== Wild-type mouse brain crude synaptic vesicles at 10 months versus 1 month of age ==

Crude synaptic vesicle fractions were prepared from the brains of wild-type mice at 1 month and 10 months of age and compared. The span runs from the end of postnatal development into adulthood, and age is the main risk factor for synucleinopathies such as Parkinson's disease.

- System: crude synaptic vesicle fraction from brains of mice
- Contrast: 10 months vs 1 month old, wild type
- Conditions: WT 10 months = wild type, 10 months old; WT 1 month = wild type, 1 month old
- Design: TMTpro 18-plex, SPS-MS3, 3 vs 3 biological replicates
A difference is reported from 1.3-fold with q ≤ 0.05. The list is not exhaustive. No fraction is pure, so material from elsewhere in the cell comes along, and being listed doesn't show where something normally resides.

Of 2775 proteins tested, 22 were higher and 17 lower in “WT 10 months” than in “WT 1 month”.

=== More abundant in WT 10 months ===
- Hapln2 — 4.1-fold
- Ppt1 — 3.2-fold
- Cryab — 3.1-fold
- Cd82 — 2.9-fold
- Asah1 — 2.9-fold
- Ass1 — 2.6-fold
- Gjb6 — 2.5-fold
- Serpinb1a — 2.3-fold
- Coq6 — 2.1-fold
- Tppp — 2-fold
- Ftl1 — 2-fold
- Igsf8 — 2-fold
- Rida — 1.9-fold
- Ca2 — 1.9-fold
- Myo1g — 1.9-fold
- Qdpr — 1.8-fold
- Ctnna3 — 1.8-fold
- Gja1 — 1.8-fold
- Gstm1 — 1.7-fold
- Hapln1 — 1.7-fold
- Gstz1 — 1.6-fold
- Anxa7 — 1.6-fold

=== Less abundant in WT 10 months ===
- Marcksl1 — 5.2-fold
- Dpysl3 — 4.3-fold
- Fabp7 — 3.4-fold
- Fabp3 — 3.2-fold
- Ugt8 — 3-fold
- Dpysl5 — 3-fold
- Cxadr — 3-fold
- Hmgcs1 — 2.7-fold
- Prom1 — 2.6-fold
- Cmpk1 — 2.1-fold
- Apip — 2.1-fold
- Tnc — 1.9-fold
- Plgrkt — 1.9-fold
- Crmp1 — 1.9-fold
- Psmd4 — 1.8-fold
- Fdps — 1.8-fold
- Dpysl4 — 1.7-fold

Proteins that fall include markers of developing neurons and glia, such as Dpysl3, Dpysl5, MARCKSL1, Fabp7, prominin-1 and tenascin. The cholesterol-synthesis enzymes HMG-CoA synthase 1 and farnesyl pyrophosphate synthase also fall, as does the myelin-lipid enzyme Ugt8, consistent with the end of active myelin building. Rising rows include the lysosomal enzymes Ppt1 and acid ceramidase, ferritin light chain and glial proteins such as Hapln2, alpha-B crystallin and astrocytic connexins.